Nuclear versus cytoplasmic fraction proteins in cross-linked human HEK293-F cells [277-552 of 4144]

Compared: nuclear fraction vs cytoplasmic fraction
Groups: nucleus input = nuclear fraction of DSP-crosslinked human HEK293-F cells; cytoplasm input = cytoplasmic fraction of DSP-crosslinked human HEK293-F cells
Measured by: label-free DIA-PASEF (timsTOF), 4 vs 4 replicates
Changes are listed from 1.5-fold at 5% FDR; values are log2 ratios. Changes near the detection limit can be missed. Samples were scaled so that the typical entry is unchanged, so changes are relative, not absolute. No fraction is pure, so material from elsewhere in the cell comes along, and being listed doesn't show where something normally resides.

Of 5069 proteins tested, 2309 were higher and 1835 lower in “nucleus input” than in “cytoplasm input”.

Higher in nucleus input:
Splicing factor, arginine/serine-rich 19 (SCAF1)	+4.8, 4/4 agree
Nucleoporin NUP35 (NUP35)	+4.8, 4/4 agree
SNW domain-containing protein 1 (SNW1)	+4.8, 4/4 agree
Cleavage and polyadenylation specificity factor subunit 1 (CPSF1)	+4.8, 4/4 agree
Serine/arginine-rich splicing factor 4 (SRSF4)	+4.8, 4/4 agree
Serine/arginine-rich splicing factor 3 (SRSF3)	+4.8, 4/4 agree
RNA-binding protein 25 (RBM25)	+4.8, 4/4 agree
High mobility group protein 20A (HMG20A)	+4.8, 4/4 agree
Cell cycle and apoptosis regulator protein 2 (CCAR2)	+4.8, 4/4 agree
CDKN1A interacting zinc finger protein 1 (CIZ1)	+4.8, 4/4 agree
THO complex subunit 4 (ALYREF)	+4.8, 4/4 agree
Telomere-associated protein RIF1 (RIF1)	+4.8, 4/4 agree
Pogo transposable element with ZNF domain (POGZ)	+4.7, 4/4 agree
Heterogeneous nuclear ribonucleoprotein A0 (HNRNPA0)	+4.7, 4/4 agree
Pre-mRNA-splicing regulator WTAP (WTAP)	+4.7, 4/4 agree
Coiled-coil domain-containing protein 86 (CCDC86)	+4.7, 4/4 agree
Histone H1.4 (H1-4)	+4.7, 4/4 agree
Zinc finger CCCH domain-containing protein 11A (ZC3H11A)	+4.7, 4/4 agree
Heterogeneous nuclear ribonucleoprotein H2 (HNRNPH2)	+4.7, 4/4 agree
Chromobox protein homolog 1 (CBX1)	+4.7, 4/4 agree
Arginine/serine-rich coiled-coil protein 2 (RSRC2)	+4.7, 4/4 agree
Serine/Arginine-related protein 53 (RSRC1)	+4.6, 4/4 agree
Histone deacetylase complex subunit SAP18 (SAP18)	+4.6, 4/4 agree
YEATS domain-containing protein 2 (YEATS2)	+4.6, 4/4 agree
Zinc finger protein 503 (ZNF503)	+4.6, 4/4 agree
RNA-binding protein 15 (RBM15)	+4.6, 4/4 agree
WD repeat-containing protein 18 (WDR18)	+4.6, 4/4 agree
Tyrosine-protein kinase BAZ1B (BAZ1B)	+4.6, 4/4 agree
Pre-mRNA-splicing factor RBM22 (RBM22)	+4.6, 4/4 agree
Protein Wiz (WIZ)	+4.6, 4/4 agree
Ribonucleoprotein PTB-binding 1 (RAVER1)	+4.6, 4/4 agree
PHD finger-like domain-containing protein 5A (PHF5A)	+4.5, 4/4 agree
Metaxin-2 (MTX2)	+4.5, 4/4 agree
RNA-binding protein 27 (RBM27)	+4.5, 4/4 agree
Probable ATP-dependent RNA helicase DDX27 (DDX27)	+4.5, 4/4 agree
Pre-mRNA cleavage complex 2 protein Pcf11 (PCF11)	+4.5, 4/4 agree
Nucleoprotein TPR (TPR)	+4.5, 4/4 agree
Non-POU domain-containing octamer-binding protein (NONO)	+4.5, 4/4 agree
Histone H1.2 (H1-2)	+4.5, 4/4 agree
Double-strand-break repair protein rad21 homolog (RAD21)	+4.5, 4/4 agree
A-kinase anchor protein 8-like (AKAP8L)	+4.5, 4/4 agree
rRNA 2'-O-methyltransferase fibrillarin (FBL)	+4.5, 4/4 agree
Double-stranded RNA-specific adenosine deaminase (ADAR)	+4.5, 4/4 agree
U1 small nuclear ribonucleoprotein 70 kDa (SNRNP70)	+4.4, 4/4 agree
Calcium homeostasis endoplasmic reticulum protein (CHERP)	+4.4, 4/4 agree
Pleiotropic regulator 1 (PLRG1)	+4.4, 4/4 agree
Probable ATP-dependent RNA helicase DDX17 (DDX17)	+4.4, 4/4 agree
DNA topoisomerase 2-beta (TOP2B)	+4.4, 4/4 agree
Ribosomal protein uL30-like (RPL7L1)	+4.4, 4/4 agree
Splicing factor proline and glutamine rich (SFPQ)	+4.4, 4/4 agree
pre-rRNA 2'-O-ribose RNA methyltransferase FTSJ3 (FTSJ3)	+4.4, 4/4 agree
U4/U6 small nuclear ribonucleoprotein Prp3 (PRPF3)	+4.4, 4/4 agree
Probable ATP-dependent RNA helicase DDX5 (DDX5)	+4.4, 4/4 agree
U2 snRNP-associated SURP motif-containing protein (U2SURP)	+4.4, 4/4 agree
Nuclear pore complex protein Nup98-Nup96 (NUP98)	+4.4, 4/4 agree
U4/U6.U5 tri-snRNP-associated protein 1 (SART1)	+4.4, 4/4 agree
RNA-binding protein 10 (RBM10)	+4.4, 4/4 agree
RNA-binding protein FUS (FUS)	+4.4, 4/4 agree
Bcl-2-like protein 2 (BCL2L2-PABPN1)	+4.4, 4/4 agree
Serine/arginine repetitive matrix protein 2 (SRRM2)	+4.3, 4/4 agree
NF-kappa-B-activating protein (NKAP)	+4.3, 4/4 agree
KH domain-containing, RNA-binding, signal transduction-associated protein 1 (KHDRBS1)	+4.3, 4/4 agree
Nuclear pore membrane glycoprotein 210 (NUP210)	+4.3, 4/4 agree
WD repeat-containing protein 5 (WDR5)	+4.3, 4/4 agree
REST corepressor 1 (RCOR1)	+4.3, 4/4 agree
TOX high mobility group box family member 4 (TOX4)	+4.2, 4/4 agree
Probable ATP-dependent RNA helicase DDX23 (DDX23)	+4.2, 4/4 agree
Cleavage and polyadenylation specificity factor subunit 5 (NUDT21)	+4.2, 4/4 agree
Ribosome production factor 2 homolog (RPF2)	+4.2, 4/4 agree

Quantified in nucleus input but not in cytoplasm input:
E3 ubiquitin-protein ligase RBBP6 (RBBP6)	4/4 replicates
Transcription activation suppressor family member 2 (TASOR2)	4/4 replicates
Zinc finger protein 592 (ZNF592)	4/4 replicates
Chromodomain helicase DNA binding protein 3 (CHD3)	4/4 replicates
Histone-lysine N-methyltransferase 2A (KMT2A)	4/4 replicates
A-kinase anchor protein 8 (AKAP8)	4/4 replicates
Zinc finger CCCH domain-containing protein 13 (ZC3H13)	4/4 replicates
Ephrin-A5 (EFNA5)	4/4 replicates
[histone H3]-lysine(9) N-methyltransferase (EHMT2)	4/4 replicates
Zinc finger CCCH-type containing 18 (ZC3H18)	4/4 replicates
ATP-dependent RNA helicase DDX51 (DDX51)	4/4 replicates
RecQ-like DNA helicase BLM (BLM)	4/4 replicates
Structural maintenance of chromosomes protein 6 (SMC6)	4/4 replicates
Histone-lysine N-methyltransferase EHMT1 (EHMT1)	4/4 replicates
Putative RNA-binding protein 15B (RBM15B)	4/4 replicates
CTD small phosphatase-like protein 2 (CTDSPL2)	4/4 replicates
Proline-rich protein 3 (PRR3)	4/4 replicates
Zinc finger MYM-type protein 2 (ZMYM2)	4/4 replicates
CCAAT/enhancer-binding protein zeta (CEBPZ)	4/4 replicates
RNA-binding protein 4B (RBM4B)	4/4 replicates
Histone-lysine N-methyltransferase NSD2 (NSD2)	4/4 replicates
Kinesin-like protein KIF23 (KIF23)	4/4 replicates
RNA-binding protein 7 (RBM7)	4/4 replicates
Chromatin modification-related protein MEAF6 (MEAF6)	4/4 replicates
Transcription factor 20 (TCF20)	4/4 replicates
Nuclear envelope pore membrane protein POM 121C (POM121C)	4/4 replicates
Zinc finger and BTB domain-containing protein 9 (ZBTB9)	4/4 replicates
Protein TASOR (TASOR)	4/4 replicates
Non-structural maintenance of chromosomes element 4 homolog A (NSMCE4A)	4/4 replicates
Transducin-like enhancer protein 1 (TLE1)	4/4 replicates
E3 SUMO-protein ligase CBX4 (CBX4)	4/4 replicates
Ribosomal RNA-processing protein 8 (RRP8)	4/4 replicates
Cyclin-L1 (CCNL1)	4/4 replicates
Small subunit processome component 20 homolog (UTP20)	4/4 replicates
Chromodomain-helicase-DNA-binding protein 2 (CHD2)	4/4 replicates
Zinc finger and BTB domain-containing protein 11 (ZBTB11)	4/4 replicates
Little elongation complex subunit 2 (ICE2)	4/4 replicates
Germinal-center associated nuclear protein (MCM3AP)	4/4 replicates
Polycomb group RING finger protein 3 (PCGF3)	4/4 replicates
Breast cancer metastasis-suppressor 1-like protein (BRMS1L)	4/4 replicates
Bromodomain adjacent to zinc finger domain protein 2A (BAZ2A)	4/4 replicates
Protein MIS12 homolog (MIS12)	4/4 replicates
Major centromere autoantigen B (CENPB)	4/4 replicates
Chromodomain Y-like protein (CDYL)	4/4 replicates
High mobility group nucleosome-binding domain-containing protein 4 (HMGN4)	4/4 replicates
BUD13 homolog (BUD13)	4/4 replicates
Integrator complex subunit 5 (INTS5)	4/4 replicates
Ribosome biogenesis protein BMS1 homolog (BMS1)	4/4 replicates
COUP transcription factor 2 (NR2F2)	4/4 replicates
CLK4-associating serine/arginine rich protein (CLASRP)	4/4 replicates
Zinc fingers and homeoboxes protein 2 (ZHX2)	4/4 replicates
Ribosome biogenesis regulatory protein homolog (RRS1)	4/4 replicates
Protein HIRA (HIRA)	4/4 replicates
Zinc finger MYND-type containing 8 (ZMYND8)	4/4 replicates
Zinc finger protein 687 (ZNF687)	4/4 replicates
Histone H2B type 1-K (H2BC12)	4/4 replicates
NK-tumor recognition protein (NKTR)	4/4 replicates
NGFI-A-binding protein 1 (NAB1)	4/4 replicates
Transcription factor COE3 (EBF3)	4/4 replicates
Arginine/serine-rich protein PNISR (PNISR)	4/4 replicates
MAX gene-associated protein (MGA)	4/4 replicates
H/ACA ribonucleoprotein complex subunit 3 (NOP10)	4/4 replicates
Genetic suppressor element 1 (GSE1)	4/4 replicates
Pumilio homolog 3 (PUM3)	4/4 replicates
Leukocyte receptor cluster member 8 (LENG8)	4/4 replicates
Homeobox protein Nkx-2.5 (NKX2-5)	4/4 replicates
Bromodomain-containing protein 1 (BRD1)	4/4 replicates
Nucleolar MIF4G domain-containing protein 1 (NOM1)	4/4 replicates
Cysteine-rich protein 2-binding protein (KAT14)	4/4 replicates

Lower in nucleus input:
Ribonucleoside-diphosphate reductase large subunit (RRM1)	-3.7, 4/4 agree
Glycine--tRNA ligase (GARS1)	-3.7, 4/4 agree
Density-regulated protein (DENR)	-3.7, 4/4 agree
Phosphomevalonate kinase (PMVK)	-3.7, 2/2 agree
L-lactate dehydrogenase A chain (LDHA)	-3.7, 4/4 agree
Adenylosuccinate synthetase isozyme 2 (ADSS2)	-3.7, 4/4 agree
Puromycin-sensitive aminopeptidase (NPEPPS)	-3.7, 4/4 agree
Acylamino-acid-releasing enzyme (APEH)	-3.7, 4/4 agree
ERO1-like protein alpha (ERO1A)	-3.6, 4/4 agree
Cysteine and histidine-rich domain-containing protein 1 (CHORDC1)	-3.6, 4/4 agree
14 kDa phosphohistidine phosphatase (PHPT1)	-3.6, 4/4 agree
Glutathione S-transferase omega-1 (GSTO1)	-3.6, 4/4 agree
Fructose-bisphosphate aldolase A (ALDOA)	-3.6, 4/4 agree
Methionine aminopeptidase 2 (METAP2)	-3.6, 3/3 agree
Aspartate aminotransferase, cytoplasmic (GOT1)	-3.6, 4/4 agree
Alanine--tRNA ligase, cytoplasmic (AARS1)	-3.6, 4/4 agree
Glucose-6-phosphate isomerase (GPI)	-3.6, 4/4 agree
HEAT repeat-containing protein 6 (HEATR6)	-3.6, 4/4 agree
Nucleoside diphosphate kinase A (NME1)	-3.5, 4/4 agree
ADP-sugar pyrophosphatase (NUDT5)	-3.5, 4/4 agree
CTP synthase 2 (CTPS2)	-3.5, 4/4 agree
Glutathione synthetase (GSS)	-3.5, 4/4 agree
UTP--glucose-1-phosphate uridylyltransferase (UGP2)	-3.5, 3/3 agree
Thioredoxin reductase 1, cytoplasmic (TXNRD1)	-3.5, 4/4 agree
Inositol-3-phosphate synthase 1 (ISYNA1)	-3.5, 4/4 agree
BTB/POZ domain-containing protein KCTD12 (KCTD12)	-3.5, 4/4 agree
D-3-phosphoglycerate dehydrogenase (PHGDH)	-3.5, 4/4 agree
Omega-amidase NIT2 (NIT2)	-3.5, 4/4 agree
Perilipin-3 (PLIN3)	-3.5, 4/4 agree
Threonine--tRNA ligase 1, cytoplasmic (TARS1)	-3.5, 4/4 agree
C-1-tetrahydrofolate synthase, cytoplasmic (MTHFD1)	-3.5, 4/4 agree
Annexin A6 (ANXA6)	-3.5, 4/4 agree
Glycerol-3-phosphate phosphatase (PGP)	-3.5, 4/4 agree
Hydroxyacyl-coenzyme A dehydrogenase, mitochondrial (HADH)	-3.5, 4/4 agree
Stathmin (STMN1)	-3.5, 4/4 agree
Very-long-chain 3-oxoacyl-CoA reductase (HSD17B12)	-3.4, 4/4 agree
Isocitrate dehydrogenase [NADP], mitochondrial (IDH2)	-3.4, 4/4 agree
Tubulin beta-3 chain (TUBB3)	-3.4, 4/4 agree
Histidine--tRNA ligase, cytoplasmic (HARS1)	-3.4, 4/4 agree
Isocitrate dehydrogenase [NADP] cytoplasmic (IDH1)	-3.4, 4/4 agree
N-alpha-acetyltransferase 15, NatA auxiliary subunit (NAA15)	-3.4, 4/4 agree
Enoyl-CoA hydratase, mitochondrial (ECHS1)	-3.4, 4/4 agree
Protein O-glucosyltransferase 3 (POGLUT3)	-3.4, 3/3 agree
Protein canopy homolog 2 (CNPY2)	-3.4, 4/4 agree
Acetyl-CoA acetyltransferase, mitochondrial (ACAT1)	-3.4, 4/4 agree
Pyruvate kinase PKM (PKM)	-3.4, 4/4 agree
Inosine-5'-monophosphate dehydrogenase 1 (IMPDH1)	-3.4, 2/2 agree
Inosine-5'-monophosphate dehydrogenase (IMPDH2)	-3.4, 4/4 agree
Protein disulfide-isomerase A3 (PDIA3)	-3.4, 4/4 agree
Calumenin (CALU)	-3.4, 3/3 agree
Dual specificity mitogen-activated protein kinase kinase 2 (MAP2K2)	-3.4, 3/3 agree
Mannose-6-phosphate isomerase (MPI)	-3.4, 3/3 agree
Aldehyde dehydrogenase, mitochondrial (ALDH2)	-3.4, 4/4 agree
Catechol O-methyltransferase (COMT)	-3.4, 4/4 agree
Obg-like ATPase 1 (OLA1)	-3.3, 4/4 agree
Elongation factor 1-alpha 1 (EEF1A1)	-3.3, 4/4 agree
Serine/threonine-protein phosphatase 5 (PPP5C)	-3.3, 4/4 agree
Glyoxalase domain-containing protein 4 (GLOD4)	-3.3, 4/4 agree
Neutral alpha-glucosidase AB (GANAB)	-3.3, 4/4 agree
D-dopachrome decarboxylase (DDT)	-3.3, 4/4 agree
Flavin reductase (NADPH) (BLVRB)	-3.3, 3/3 agree
Peptidyl-prolyl cis-trans isomerase FKBP10 (FKBP10)	-3.3, 4/4 agree
Tubulin beta-6 chain (TUBB6)	-3.3, 4/4 agree
Ethanolamine-phosphate cytidylyltransferase (PCYT2)	-3.3, 2/2 agree
Aconitate hydratase, mitochondrial (ACO2)	-3.3, 4/4 agree
Profilin-1 (PFN1)	-3.3, 4/4 agree
Tubulin beta-4A chain (TUBB4A)	-3.3, 4/4 agree
Glucosidase 2 subunit beta (PRKCSH)	-3.3, 4/4 agree
Amidophosphoribosyltransferase (PPAT)	-3.3, 4/4 agree

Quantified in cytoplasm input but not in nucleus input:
GMP reductase 2 (GMPR2)	4/4 replicates
Protein kinase C alpha type (PRKCA)	4/4 replicates
N-acetylglucosamine-6-sulfatase (GNS)	4/4 replicates
Geranylgeranyl transferase type-2 subunit alpha (RABGGTA)	4/4 replicates
Reticulophagy regulator 3 (RETREG3)	4/4 replicates
Tissue alpha-L-fucosidase (FUCA1)	4/4 replicates
Pantothenate kinase 2, mitochondrial (PANK2)	4/4 replicates
Damage-control phosphatase ARMT1 (ARMT1)	4/4 replicates
Nicotinate-nucleotide pyrophosphorylase [carboxylating] (QPRT)	4/4 replicates
Ribulose-phosphate 3-epimerase (RPE)	4/4 replicates
2-iminobutanoate/2-iminopropanoate deaminase (RIDA)	4/4 replicates
Oligoribonuclease, mitochondrial (REXO2)	4/4 replicates
Coactosin-like protein (COTL1)	4/4 replicates
Tetraspanin-6 (TSPAN6)	4/4 replicates
Abscission/NoCut checkpoint regulator (ZFYVE19)	4/4 replicates
Retinoid-inducible serine carboxypeptidase (SCPEP1)	4/4 replicates
Protein NDRG1 (NDRG1)	4/4 replicates
SH3 domain-binding glutamic acid-rich-like protein 3 (SH3BGRL3)	4/4 replicates
Carbonic anhydrase 2 (CA2)	4/4 replicates
Ubiquitin-conjugating enzyme E2 B (UBE2B)	4/4 replicates
Methylthioribulose-1-phosphate dehydratase (APIP)	4/4 replicates
LIM and cysteine-rich domains protein 1 (LMCD1)	4/4 replicates
2-amino-3-ketobutyrate coenzyme A ligase, mitochondrial (GCAT)	4/4 replicates
3-hydroxyisobutyryl-CoA hydrolase, mitochondrial (HIBCH)	4/4 replicates
GrpE protein homolog 1, mitochondrial (GRPEL1)	4/4 replicates
Bis(5'-adenosyl)-triphosphatase ENPP4 (ENPP4)	4/4 replicates
Calcium/calmodulin-dependent protein kinase type 1 (CAMK1)	4/4 replicates
Protein diaphanous homolog 2 (DIAPH2)	4/4 replicates
7-methylguanosine phosphate-specific 5'-nucleotidase (NT5C3B)	4/4 replicates
Rab-like protein 6 (RABL6)	4/4 replicates
Immunity-related GTPase family Q protein (IRGQ)	4/4 replicates
Sigma intracellular receptor 2 (TMEM97)	4/4 replicates
Exopolyphosphatase PRUNE1 (PRUNE1)	4/4 replicates
Prostaglandin reductase 2 (PTGR2)	4/4 replicates
Iron-sulfur cluster assembly factor IBA57, mitochondrial (IBA57)	4/4 replicates
Type-1 angiotensin II receptor-associated protein (AGTRAP)	4/4 replicates
NIF3-like protein 1 (NIF3L1)	4/4 replicates
Prosaposin (PSAP)	4/4 replicates
Protein FAM114A2 (FAM114A2)	4/4 replicates
Ribosyldihydronicotinamide dehydrogenase [quinone] (NQO2)	4/4 replicates
Lysosomal alpha-mannosidase (MAN2B1)	4/4 replicates
Arylsulfatase A (ARSA)	4/4 replicates
AMP deaminase 2 (AMPD2)	4/4 replicates
ADP-ribosylation factor-like protein 6-interacting protein 1 (ARL6IP1)	4/4 replicates
Retinol-binding protein 1 (RBP1)	4/4 replicates
Phosphoserine phosphatase (PSPH)	4/4 replicates
Glutathione S-transferase kappa 1 (GSTK1)	4/4 replicates
Synaptogyrin-2 (SYNGR2)	4/4 replicates
Collagen alpha-1(VI) chain (COL6A1)	4/4 replicates
Lysosomal protective protein (CTSA)	4/4 replicates
Dehydrogenase/reductase SDR family member 11 (DHRS11)	4/4 replicates
Ras-related protein Rab-3A (RAB3A)	4/4 replicates
Ribonucleoside-diphosphate reductase subunit M2 B (RRM2B)	4/4 replicates
Leucine carboxyl methyltransferase 1 (LCMT1)	4/4 replicates
Glycine cleavage system H protein, mitochondrial (GCSH)	4/4 replicates
Putative phospholipase B-like 2 (PLBD2)	4/4 replicates
Valine--tRNA ligase, mitochondrial (VARS2)	4/4 replicates
Tetraspanin-3 (TSPAN3)	4/4 replicates
Deoxyribonuclease-2-alpha (DNASE2)	4/4 replicates
3-hydroxyisobutyrate dehydrogenase, mitochondrial (HIBADH)	4/4 replicates
Bis(monoacylglycero)phosphate synthase CLN5 (CLN5)	4/4 replicates
Atypical kinase COQ8A, mitochondrial (COQ8A)	4/4 replicates
Sorting nexin-15 (SNX15)	4/4 replicates
Haloacid dehalogenase-like hydrolase domain-containing protein 2 (HDHD2)	4/4 replicates
Adapter SH3BGRL (SH3BGRL)	4/4 replicates
ATP-dependent Clp protease proteolytic subunit, mitochondrial (CLPP)	4/4 replicates
Glutamate--cysteine ligase catalytic subunit (GCLC)	4/4 replicates
Protein S100-A11 (S100A11)	4/4 replicates
Pyridoxal phosphate homeostasis protein (PLPBP)	4/4 replicates